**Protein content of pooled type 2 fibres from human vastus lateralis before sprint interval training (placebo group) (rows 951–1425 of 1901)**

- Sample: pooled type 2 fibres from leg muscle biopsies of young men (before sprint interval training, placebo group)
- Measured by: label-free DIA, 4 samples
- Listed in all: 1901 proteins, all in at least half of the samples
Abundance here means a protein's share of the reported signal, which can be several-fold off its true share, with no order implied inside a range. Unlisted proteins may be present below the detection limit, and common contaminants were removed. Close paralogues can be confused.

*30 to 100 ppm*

| Gene | Protein name |
| --- | --- |
| ABLIM2 | Actin-binding LIM protein 2 |
| ACTR2 | Actin-related protein 2 |
| AIMP2 | Aminoacyl tRNA synthase complex-interacting multifunctional protein 2 |
| ALDH5A1 | Succinate-semialdehyde dehydrogenase, mitochondrial |
| APIP | Methylthioribulose-1-phosphate dehydratase |
| APOH | Beta-2-glycoprotein 1 |
| AQP4 | Aquaporin-4 |
| ARMT1 | Damage-control phosphatase ARMT1 |
| ART3 | Ecto-ADP-ribosyltransferase 3 |
| BTF3L4 | Transcription factor BTF3 homolog 4 |
| BZW2 | eIF5-mimic protein 1 |
| C4B | Complement C4-B |
| CAV2 | Caveolin-2 |
| CD36 | Platelet glycoprotein 4 |
| COPS4 | COP9 signalosome complex subunit 4 |
| CPPED1 | Serine/threonine-protein phosphatase CPPED1 |
| CTSD | Cathepsin D |
| CUL2 | Cullin-2 |
| CUL3 | Cullin-3 |
| DDB1 | DNA damage-binding protein 1 |
| DDX19A | ATP-dependent RNA helicase DDX19A |
| DDX20 | Probable ATP-dependent RNA helicase DDX20 |
| DNAJA4 | DnaJ homolog subfamily A member 4 |
| DPP3 | Dipeptidyl peptidase 3 |
| DPT | Dermatopontin |
| DYNC1LI1 | Cytoplasmic dynein 1 light intermediate chain 1 |
| DYNLL2 | Dynein light chain 2, cytoplasmic |
| EDF1 | Endothelial differentiation-related factor 1 |
| EIF3E | Eukaryotic translation initiation factor 3 subunit E |
| EIF3I | Eukaryotic translation initiation factor 3 subunit I |
| EIF4E | Eukaryotic translation initiation factor 4E |
| ENOPH1 | Enolase-phosphatase E1 |
| EPDR1 | Mammalian ependymin-related protein 1 |
| ERLIN2 | Erlin-2 |
| ESYT1 | Extended synaptotagmin-1 |
| FAH | Fumarylacetoacetase |
| FARSB | Phenylalanine--tRNA ligase beta subunit |
| FDPS | Farnesyl pyrophosphate synthase |
| FUNDC2 | FUN14 domain-containing protein 2 |
| GALM | Galactose mutarotase |
| GLRX3 | Glutaredoxin-3 |
| GNA11 | Guanine nucleotide-binding protein subunit alpha-11 |
| GPC1 | Glypican-1 |
| GSTK1 | Glutathione S-transferase kappa 1 |
| HCCS | Holocytochrome c-type synthase |
| HDHD2 | Haloacid dehalogenase-like hydrolase domain-containing protein 2 |
| HINT3 | Adenosine 5'-monophosphoramidase HINT3 |
| IDI2 | Isopentenyl-diphosphate delta-isomerase 2 |
| ITIH4 | Inter-alpha-trypsin inhibitor heavy chain H4 |
| KLHL31 | Kelch-like protein 31 |
| KPNA3 | Importin subunit alpha-4 |
| LGALS7 | Galectin-7 |
| LMOD2 | Leiomodin-2 |
| LRPAP1 | Alpha-2-macroglobulin receptor-associated protein |
| LYPLA1 | Acyl-protein thioesterase 1 |
| MAP2K1 | Dual specificity mitogen-activated protein kinase kinase 1 |
| MAPRE2 | Microtubule-associated protein RP/EB family member 2 |
| MFAP4 | Microfibril-associated glycoprotein 4 |
| Mgu | Uroporphyrinogen-III synthase |
| MTPN | Myotrophin |
| MUSTN1 | Musculoskeletal embryonic nuclear protein 1 |
| MYO18A | Unconventional myosin-XVIIIa |
| MYOZ2 | Myozenin-2 |
| NCL | Nucleolin |
| NDUFV3 | NADH dehydrogenase [ubiquinone] flavoprotein 3, mitochondrial |
| NES | Nestin |
| PA2G4 | Proliferation-associated protein 2G4 |
| PEBP4 | Phosphatidylethanolamine-binding protein 4 |
| PKIA | cAMP-dependent protein kinase inhibitor alpha |
| PLPBP | Pyridoxal phosphate homeostasis protein |
| PNP | Purine nucleoside phosphorylase |
| PPIF | Peptidyl-prolyl cis-trans isomerase F, mitochondrial |
| PPP2R2A | Serine/threonine-protein phosphatase 2A 55 kDa regulatory subunit B alpha isoform |
| PPTC7 | Protein phosphatase PTC7 homolog |
| PRKCSH | Glucosidase 2 subunit beta |
| PRKRA | Interferon-inducible double-stranded RNA-dependent protein kinase activator A |
| PRMT5 | Protein arginine N-methyltransferase 5 |
| PTGR1 | Prostaglandin reductase 1 |
| PTPA | Serine/threonine-protein phosphatase 2A activator |
| RASA4 | Ras GTPase-activating protein 4 |
| RHOA | Transforming protein RhoA |
| RPA3 | Replication protein A 14 kDa subunit |
| RPL7 | Large ribosomal subunit protein uL30 |
| RTN4IP1 | NAD(P)H oxidoreductase RTN4IP1, mitochondrial |
| S100A12 | Protein S100-A12 |
| SARS1 | Serine--tRNA ligase, cytoplasmic |
| SARS2 | Serine--tRNA ligase, mitochondrial |
| SERPINF1 | Pigment epithelium-derived factor |
| SORBS1 | Sorbin and SH3 domain-containing protein 1 |
| SPRYD4 | SPRY domain-containing protein 4 |
| SUOX | Sulfite oxidase, mitochondrial |
| TAGLN | Transgelin |
| TIMM44 | Mitochondrial import inner membrane translocase subunit TIM44 |
| TMX4 | Thioredoxin-related transmembrane protein 4 |
| TSFM | Elongation factor Ts, mitochondrial |
| TXN2 | Thioredoxin, mitochondrial |
| TXNRD1 | Thioredoxin reductase 1, cytoplasmic |
| UCHL5 | Ubiquitin carboxyl-terminal hydrolase isozyme L5 |
| USO1 | General vesicular transport factor p115 |
| XPO1 | Exportin-1 |
| YKT6 | Synaptobrevin homolog YKT6 |
| YWHAB | 14-3-3 protein beta/alpha |

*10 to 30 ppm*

| Gene name | Description |
| --- | --- |
| AARS1 | Alanine--tRNA ligase, cytoplasmic |
| AARSD1 | Alanyl-tRNA editing protein Aarsd1 |
| AASDHPPT | L-aminoadipate-semialdehyde dehydrogenase-phosphopantetheinyl transferase |
| ABCB6 | ATP-binding cassette sub-family B member 6 |
| ABCF1 | ATP-binding cassette sub-family F member 1 |
| ABLIM1 | Actin-binding LIM protein 1 |
| ACAD8 | Isobutyryl-CoA dehydrogenase, mitochondrial |
| ACAD9 | Complex I assembly factor ACAD9, mitochondrial |
| ACADSB | Short/branched chain specific acyl-CoA dehydrogenase, mitochondrial |
| ACOT13 | Acyl-coenzyme A thioesterase 13 |
| ACOT9 | Acyl-coenzyme A thioesterase 9, mitochondrial |
| ACSF2 | Medium-chain acyl-CoA ligase ACSF2, mitochondrial |
| ADHFE1 | Hydroxyacid-oxoacid transhydrogenase, mitochondrial |
| ADI1 | Acireductone dioxygenase |
| ADIPOQ | Adiponectin |
| ADPRS | ADP-ribosylhydrolase ARH3 |
| AFM | Afamin |
| AGO1 | Protein argonaute-1 |
| AGPAT3 | 1-acyl-sn-glycerol-3-phosphate acyltransferase gamma |
| AKR1C2 | Aldo-keto reductase family 1 member C2 |
| ALDH16A1 | Aldehyde dehydrogenase family 16 member A1 |
| ALDH6A1 | Methylmalonate-semialdehyde/malonate-semialdehyde dehydrogenase [acylating], mitochondrial |
| ALYREF | THO complex subunit 4 |
| ANK3 | Ankyrin-3 |
| ANXA4 | Annexin A4 |
| AOC3 | Amine oxidase [copper-containing] 3 |
| AP1B1 | AP-1 complex subunit beta-1 |
| APEX1 | DNA repair nuclease/redox regulator APEX1 |
| APOC1 | Apolipoprotein C-I |
| APOD | Apolipoprotein D |
| APPL1 | DCC-interacting protein 13-alpha |
| ARG1 | Arginase-1 |
| ARHGAP1 | Rho GTPase-activating protein 1 |
| ARHGAP17 | Rho GTPase-activating protein 17 |
| ARL8B | ADP-ribosylation factor-like protein 8B |
| ARMC1 | Armadillo repeat-containing protein 1 |
| ARPP19 | cAMP-regulated phosphoprotein 19 |
| ASAH1 | Acid ceramidase |
| ATL2 | Atlastin-2 |
| ATP6V1A | V-type proton ATPase catalytic subunit A |
| ATP6V1B2 | V-type proton ATPase subunit B, brain isoform |
| ATP6V1H | V-type proton ATPase subunit H |
| ATPAF1 | ATP synthase mitochondrial F1 complex assembly factor 1 |
| AUH | Methylglutaconyl-CoA hydratase, mitochondrial |
| BAG2 | BAG family molecular chaperone regulator 2 |
| BCAP29 | B-cell receptor-associated protein 29 |
| BCAT2 | Branched-chain-amino-acid aminotransferase, mitochondrial |
| BCKDHA | 2-oxoisovalerate dehydrogenase subunit alpha, mitochondrial |
| BDH1 | D-beta-hydroxybutyrate dehydrogenase, mitochondrial |
| BTF3 | Transcription factor BTF3 |
| C4BPA | C4b-binding protein alpha chain |
| CA4 | Carbonic anhydrase 4 |
| CAND1 | Cullin-associated NEDD8-dissociated protein 1 |
| CARM1 | Histone-arginine methyltransferase CARM1 |
| CARS1 | Cysteine--tRNA ligase, cytoplasmic |
| CAVIN2 | Caveolae-associated protein 2 |
| CAVIN4 | Caveolae-associated protein 4 |
| CBR4 | 3-oxoacyl-[acyl-carrier-protein] reductase |
| CCT5 | T-complex protein 1 subunit epsilon |
| CD38 | ADP-ribosyl cyclase/cyclic ADP-ribose hydrolase 1 |
| CDS2 | Phosphatidate cytidylyltransferase 2 |
| CEFIP | Cardiac-enriched FHL2-interacting protein |
| CFD | Complement factor D |
| CFH | Complement factor H |
| CHCHD7 | Coiled-coil-helix-coiled-coil-helix domain-containing protein 7 |
| CHP1 | Calcineurin B homologous protein 1 |
| CLIP1 | CAP-Gly domain-containing linker protein 1 |
| CLU | Clusterin |
| CLUH | Clustered mitochondria protein homolog |
| CMA1 | Chymase |
| COASY | Bifunctional coenzyme A synthase |
| COMTD1 | Catechol O-methyltransferase domain-containing protein 1 |
| COPS5 | COP9 signalosome complex subunit 5 |
| COX7A2 | Cytochrome c oxidase subunit 7A2, mitochondrial |
| CPA3 | Mast cell carboxypeptidase A |
| CPNE3 | Copine-3 |
| CRIP2 | Cysteine-rich protein 2 |
| CSDE1 | Cold shock domain-containing protein E1 |
| CSE1L | Exportin-2 |
| CST4/CST1 | Cystatin-S |
| CTBP1 | C-terminal-binding protein 1 |
| CTSB | Cathepsin B |
| CUL1 | Cullin-1 |
| CUTA | Protein CutA |
| DAZAP1 | DAZ-associated protein 1 |
| DBT | Lipoamide acyltransferase component of branched-chain alpha-keto acid dehydrogenase complex, mitochondrial |
| DCTN1 | Dynactin subunit 1 |
| DDOST | Dolichyl-diphosphooligosaccharide--protein glycosyltransferase 48 kDa subunit |
| DDX17 | Probable ATP-dependent RNA helicase DDX17 |
| DDX6 | Probable ATP-dependent RNA helicase DDX6 |
| DHRS7B | Dehydrogenase/reductase SDR family member 7B |
| DHX9 | ATP-dependent RNA helicase A |
| DIABLO | Diablo IAP-binding mitochondrial protein |
| DNAJA2 | DnaJ homolog subfamily A member 2 |
| DNAJA3 | DnaJ homolog subfamily A member 3, mitochondrial |
| DNAJB4 | DnaJ homolog subfamily B member 4 |
| DNPEP | Aspartyl aminopeptidase |
| DSTN | Destrin |
| ECHDC3 | Enoyl-CoA hydratase domain-containing protein 3, mitochondrial |
| EHBP1L1 | EH domain-binding protein 1-like protein 1 |
| EIF2S3 | Eukaryotic translation initiation factor 2 subunit 3 |
| EIF3B | Eukaryotic translation initiation factor 3 subunit B |
| EIF3C | Eukaryotic translation initiation factor 3 subunit C |
| EIF3F | Eukaryotic translation initiation factor 3 subunit F |
| EIF3H | Eukaryotic translation initiation factor 3 subunit H |
| EIF3J | Eukaryotic translation initiation factor 3 subunit J |
| EIF3K | Eukaryotic translation initiation factor 3 subunit K |
| EIF4A1 | Eukaryotic initiation factor 4A-I |
| EIF4G1 | Eukaryotic translation initiation factor 4 gamma 1 |
| ELAVL1 | ELAV-like protein 1 |
| EMD | Emerin |
| EMILIN1 | EMILIN-1 |
| EML1 | Echinoderm microtubule-associated protein-like 1 |
| EPB41 | Protein 4.1 |
| EPB41L2 | Band 4.1-like protein 2 |
| ERAP1 | Endoplasmic reticulum aminopeptidase 1 |
| ERGIC1 | Endoplasmic reticulum-Golgi intermediate compartment protein 1 |
| ERP29 | Endoplasmic reticulum resident protein 29 |
| ETHE1 | Persulfide dioxygenase ETHE1, mitochondrial |
| F2 | Prothrombin |
| FAHD1 | Oxaloacetate tautomerase FAHD1, mitochondrial |
| FAHD2A | Oxaloacetate tautomerase FAHD2A, mitochondrial |
| FAM98B | Protein FAM98B |
| FARSA | Phenylalanine--tRNA ligase alpha subunit |
| FBLN1 | Fibulin-1 |
| FBN2 | Fibrillin-2 |
| FIS1 | Mitochondrial fission 1 protein |
| FKBP4 | Peptidyl-prolyl cis-trans isomerase FKBP4 |
| FLOT2 | Flotillin-2 |
| FSCN1 | Fascin |
| FXN | Frataxin, mitochondrial |
| FYCO1 | FYVE and coiled-coil domain-containing protein 1 |
| G3BP1 | Ras GTPase-activating protein-binding protein 1 |
| G3BP2 | Ras GTPase-activating protein-binding protein 2 |
| GARS1 | Glycine--tRNA ligase |
| GART | Trifunctional purine biosynthetic protein adenosine-3 |
| GET3 | ATPase GET3 |
| GGCT | Gamma-glutamylcyclotransferase |
| GLOD4 | Glyoxalase domain-containing protein 4 |
| GLUL | Glutamine synthetase |
| GMPR | GMP reductase 1 |
| GNAI2 | Guanine nucleotide-binding protein G(i) subunit alpha-2 |
| GPS1 | COP9 signalosome complex subunit 1 |
| GSTZ1 | Maleylacetoacetate isomerase |
| H1-4/H1-3/H1-2 | Histone H1.4 |
| H6PD | GDH/6PGL endoplasmic bifunctional protein |
| HACD1 | Very-long-chain (3R)-3-hydroxyacyl-CoA dehydratase 1 |
| HARS1 | Histidine--tRNA ligase, cytoplasmic |
| HDHD5 | Haloacid dehalogenase-like hydrolase domain-containing 5 |
| HEBP2 | Heme-binding protein 2 |
| HLA-DRA | HLA class II histocompatibility antigen, DR alpha chain |
| HMGB2 | High mobility group protein B2 |
| HNRNPAB | Heterogeneous nuclear ribonucleoprotein A/B |
| HNRNPDL | Heterogeneous nuclear ribonucleoprotein D-like |
| HNRNPH1 | Heterogeneous nuclear ribonucleoprotein H |
| HNRNPH3 | Heterogeneous nuclear ribonucleoprotein H3 |
| HNRNPL | Heterogeneous nuclear ribonucleoprotein L |
| HNRNPU | Heterogeneous nuclear ribonucleoprotein U |
| HNRNPUL2 | Heterogeneous nuclear ribonucleoprotein U-like protein 2 |
| HOMER1 | Homer protein homolog 1 |
| HSD17B10 | 3-hydroxyacyl-CoA dehydrogenase type-2 |
| HSD17B12 | Very-long-chain 3-oxoacyl-CoA reductase |
| HSD17B8 | (3R)-3-hydroxyacyl-CoA dehydrogenase |
| IAH1 | Isoamyl acetate-hydrolyzing esterase 1 homolog |
| IGKV3-20 | Immunoglobulin kappa variable 3-20 |
| IMPA2 | Inositol monophosphatase 2 |
| IQGAP1 | Ras GTPase-activating-like protein IQGAP1 |
| ITGA7 | Integrin alpha-7 |
| ITIH5 | Inter-alpha-trypsin inhibitor heavy chain H5 |
| JPT1 | Jupiter microtubule associated homolog 1 |
| KGD4 | Alpha-ketoglutarate dehydrogenase component 4 |
| KHDRBS1 | KH domain-containing, RNA-binding, signal transduction-associated protein 1 |
| KIF5B | Kinesin-1 heavy chain |
| KNG1 | Kininogen-1 |
| KPNA4 | Importin subunit alpha-3 |
| KYAT1 | Kynurenine--oxoglutarate transaminase 1 |
| LAMA4 | Laminin subunit alpha-4 |
| LAMA5 | Laminin subunit alpha-5 |
| LAMP2 | Lysosome-associated membrane glycoprotein 2 |
| LCP1 | Plastin-2 |
| LDHD | Probable D-lactate dehydrogenase, mitochondrial |
| LGALSL | Galectin-related protein |
| LIMCH1 | LIM and calponin homology domains-containing protein 1 |
| LRRC2 | Leucine-rich repeat-containing protein 2 |
| LSS | Lanosterol synthase |
| LTF | Lactotransferrin |
| LYPLA2 | Acyl-protein thioesterase 2 |
| LYPLAL1 | Lysophospholipase-like protein 1 |
| LYZ | Lysozyme C |
| MAOA | Amine oxidase [flavin-containing] A |
| MAP2K4 | Dual specificity mitogen-activated protein kinase kinase 4 |
| MAPK14 | Mitogen-activated protein kinase 14 |
| MATR3 | Matrin-3 |
| MCCC1 | Methylcrotonoyl-CoA carboxylase subunit alpha, mitochondrial |
| MCU | Calcium uniporter protein, mitochondrial |
| ME2 | NAD-dependent malic enzyme, mitochondrial |
| MEMO1 | Protein MEMO1 |
| METAP2 | Methionine aminopeptidase 2 |
| METTL26 | Methyltransferase-like 26 |
| MICU2 | Calcium uptake protein 2, mitochondrial |
| MLEC | Malectin |
| MLYCD | Malonyl-CoA decarboxylase, mitochondrial |
| MRPL37 | Large ribosomal subunit protein mL37 |
| MRPL4 | Large ribosomal subunit protein uL4m |
| MRPL50 | Large ribosomal subunit protein mL50 |
| MRPL58 | Large ribosomal subunit protein mL62 |
| MRPS18B | Small ribosomal subunit protein mS40 |
| MRPS22 | Small ribosomal subunit protein mS22 |
| MSI2 | RNA-binding protein Musashi homolog 2 |
| MYORG | Myogenesis-regulating glycosidase |
| NAA50 | N-alpha-acetyltransferase 50 |
| NAP1L1 | Nucleosome assembly protein 1-like 1 |
| NAPRT | Nicotinate phosphoribosyltransferase |
| NCEH1 | Neutral cholesterol ester hydrolase 1 |
| NCLN | BOS complex subunit NCLN |
| NDUFB1 | NADH dehydrogenase [ubiquinone] 1 beta subcomplex subunit 1 |
| NDUFB5 | NADH dehydrogenase [ubiquinone] 1 beta subcomplex subunit 5, mitochondrial |
| NDUFB7 | NADH dehydrogenase [ubiquinone] 1 beta subcomplex subunit 7 |
| NEK7 | Serine/threonine-protein kinase Nek7 |
| NHLRC2 | NHL repeat-containing protein 2 |
| NIPSNAP3A | Protein NipSnap homolog 3A |
| NIT1 | Deaminated glutathione amidase |
| NLRX1 | NLR family member X1 |
| NMNAT1 | Nicotinamide/nicotinic acid mononucleotide adenylyltransferase 1 |
| NNMT | Nicotinamide N-methyltransferase |
| NOS1 | Nitric oxide synthase 1 |
| NSF | Vesicle-fusing ATPase |
| NTPCR | Cancer-related nucleoside-triphosphatase |
| NUCB1 | Nucleobindin-1 |
| NUDT16 | U8 snoRNA-decapping enzyme |
| NUDT19 | Acyl-coenzyme A diphosphatase NUDT19 |
| OPLAH | 5-oxoprolinase |
| PALLD | Palladin |
| PANK4 | 4'-phosphopantetheine phosphatase |
| PARP1 | Poly [ADP-ribose] polymerase 1 |
| PCBP2 | Poly(rC)-binding protein 2 |
| PCCA | Propionyl-CoA carboxylase alpha chain, mitochondrial |
| PCCB | Propionyl-CoA carboxylase beta chain, mitochondrial |
| PDK2 | [Pyruvate dehydrogenase (acetyl-transferring)] kinase isozyme 2, mitochondrial |
| PDLIM1 | PDZ and LIM domain protein 1 |
| PDP1 | [Pyruvate dehydrogenase [acetyl-transferring]]-phosphatase 1, mitochondrial |
| PDXK | Pyridoxal kinase |
| PEA15 | Astrocytic phosphoprotein PEA-15 |
| PEX11B | Peroxisomal membrane protein 11B |
| PFDN2 | Prefoldin subunit 2 |
| PFKFB1 | 6-phosphofructo-2-kinase/fructose-2,6-bisphosphatase 1 |
| PGM2L1 | Glucose 1,6-bisphosphate synthase |
| PIN4 | Peptidyl-prolyl cis-trans isomerase NIMA-interacting 4 |
| PITRM1 | Presequence protease, mitochondrial |
| PLAA | Phospholipase A-2-activating protein |
| PLG | Plasminogen |
| PLIN2 | Perilipin-2 |
| PLS3 | Plastin-3 |
| POF1B | Protein POF1B |
| POLDIP2 | Polymerase delta-interacting protein 2 |
| PPA2 | Inorganic pyrophosphatase 2, mitochondrial |
| PPIB | Peptidyl-prolyl cis-trans isomerase B |
| PPIL1 | Peptidyl-prolyl cis-trans isomerase-like 1 |
| PPME1 | Protein phosphatase methylesterase 1 |
| PPP1CA | Serine/threonine-protein phosphatase PP1-alpha catalytic subunit |
| PPP1R12B | Protein phosphatase 1 regulatory subunit 12B |
| PPP1R14B | Protein phosphatase 1 regulatory subunit 14B |
| PPP5C | Serine/threonine-protein phosphatase 5 |
| PREB | Guanine nucleotide-exchange factor SEC12 |
| PRKAG1 | 5'-AMP-activated protein kinase subunit gamma-1 |
| PRKCQ | Protein kinase C theta type |
| PRKG1 | cGMP-dependent protein kinase 1 |
| PSMB6 | Proteasome subunit beta type-6 |
| PSMD12 | 26S proteasome non-ATPase regulatory subunit 12 |
| PSMD14 | 26S proteasome non-ATPase regulatory subunit 14 |
| PSME1 | Proteasome activator complex subunit 1 |
| PSME2 | Proteasome activator complex subunit 2 |
| RAB5B | Ras-related protein Rab-5B |
| RAB9B | Ras-related protein Rab-9B |
| RAD23B | UV excision repair protein RAD23 homolog B |
| RALA | Ras-related protein Ral-A |
| RARS1 | Arginine--tRNA ligase, cytoplasmic |
| RBP4 | Retinol-binding protein 4 |
| RCN1 | Reticulocalbin-1 |
| RCN2 | Reticulocalbin-2 |
| RCSD1 | CapZ-interacting protein |
| RDX | Radixin |
| REEP5 | Receptor expression-enhancing protein 5 |
| RPL22 | Large ribosomal subunit protein eL22 |
| RPL27 | Large ribosomal subunit protein eL27 |
| RPL38 | Large ribosomal subunit protein eL38 |
| RPL4 | Large ribosomal subunit protein uL4 |
| RPL5 | Large ribosomal subunit protein uL18 |
| RPL9 | Large ribosomal subunit protein uL6 |
| RPLP0 | Large ribosomal subunit protein uL10 |
| RPS16 | Small ribosomal subunit protein uS9 |
| RPS18 | Small ribosomal subunit protein uS13 |
| RPS19 | Small ribosomal subunit protein eS19 |
| RPS27L | Ribosomal protein eS27-like |
| RPS9 | Small ribosomal subunit protein uS4 |
| RTCA | RNA 3'-terminal phosphate cyclase |
| RUVBL1 | RuvB-like 1 |
| S100A14 | Protein S100-A14 |
| S100A6 | Protein S100-A6 |
| SAMHD1 | Deoxynucleoside triphosphate triphosphohydrolase SAMHD1 |
| SDHD | Succinate dehydrogenase [ubiquinone] cytochrome b small subunit, mitochondrial |
| SEC23IP | SEC23-interacting protein |
| SEPTIN2 | Septin-2 |
| SEPTIN7 | Septin-7 |
| SERBP1 | SERPINE1 mRNA-binding protein 1 |
| SERPINF2 | Alpha-2-antiplasmin |
| SERPINH1 | Serpin H1 |
| SESN1 | Sestrin-1 |
| SET | Protein SET |
| SGCD | Delta-sarcoglycan |
| SGTA | Small glutamine-rich tetratricopeptide repeat-containing protein alpha |
| SH3GLB2 | Endophilin-B2 |
| SLC16A3 | Monocarboxylate transporter 4 |
| SLC25A24 | Mitochondrial adenyl nucleotide antiporter SLC25A24 |
| SLC25A42 | Mitochondrial coenzyme A transporter SLC25A42 |
| SLC27A1 | Long-chain fatty acid transport protein 1 |
| SLC2A4 | Solute carrier family 2, facilitated glucose transporter member 4 |
| SLC41A3 | Solute carrier family 41 member 3 |
| SMTN | Smoothelin |
| SND1 | Staphylococcal nuclease domain-containing protein 1 |
| SNRPD3 | Small nuclear ribonucleoprotein Sm D3 |
| SNX2 | Sorting nexin-2 |
| SNX3 | Sorting nexin-3 |
| SOD3 | Extracellular superoxide dismutase [Cu-Zn] |
| SPARC | SPARC |
| STAT3 | Signal transducer and activator of transcription 3 |
| STOM | Stomatin |
| STUB1 | E3 ubiquitin-protein ligase CHIP |
| STX4 | Syntaxin-4 |
| STXBP3 | Syntaxin-binding protein 3 |
| SUN1 | SUN domain-containing protein 1 |
| SUN2 | SUN domain-containing protein 2 |
| SYNC | Syncoilin |
| SYNCRIP | Heterogeneous nuclear ribonucleoprotein Q |
| SYPL1 | Synaptophysin-like protein 1 |
| TACC2 | Transforming acidic coiled-coil-containing protein 2 |
| TACO1 | Translational activator of cytochrome c oxidase 1 |
| TARS3 | Threonine--tRNA ligase 2, cytoplasmic |
| TATDN1 | Deoxyribonuclease TATDN1 |
| TFAM | Transcription factor A, mitochondrial |
| THAP4 | Peroxynitrite isomerase THAP4 |
| TIMM50 | Mitochondrial import inner membrane translocase subunit TIM50 |
| TLN2 | Talin-2 |
| TMED10 | Transmembrane emp24 domain-containing protein 10 |
| TMED4 | Transmembrane emp24 domain-containing protein 4 |
| TMED9 | Transmembrane emp24 domain-containing protein 9 |
| TMEM126A | Transmembrane protein 126A |
| TMEM38B | Trimeric intracellular cation channel type B |
| TMLHE | Trimethyllysine dioxygenase, mitochondrial |
| TMX1 | Thioredoxin-related transmembrane protein 1 |
| TNPO1 | Transportin-1 |
| TNXB | Tenascin-X |
| TOM1L2 | TOM1-like protein 2 |
| TOMM22 | Mitochondrial import receptor subunit TOM22 homolog |
| TPD52L2 | Tumor protein D54 |
| TPP2 | Tripeptidyl-peptidase 2 |
| TXNL1 | Thioredoxin-like protein 1 |
| UBA3 | NEDD8-activating enzyme E1 catalytic subunit |
| UBAC1 | Ubiquitin-associated domain-containing protein 1 |
| UFD1 | Ubiquitin recognition factor in ER-associated degradation protein 1 |
| USP15 | Ubiquitin carboxyl-terminal hydrolase 15 |
| USP9X | Ubiquitin carboxyl-terminal hydrolase 9X |
| VAMP2/VAMP3 | Vesicle-associated membrane protein 2 |
| VARS1 | Valine--tRNA ligase |
| VBP1 | Prefoldin subunit 3 |
| VPS25 | Vacuolar protein-sorting-associated protein 25 |
| VPS35 | Vacuolar protein sorting-associated protein 35 |
| VWA8 | von Willebrand factor A domain-containing protein 8 |
| VWF | von Willebrand factor |
| WDR77 | Methylosome protein WDR77 |
| XRCC5 | X-ray repair cross-complementing protein 5 |
| XRCC6 | X-ray repair cross-complementing protein 6 |
| ZYX | Zyxin |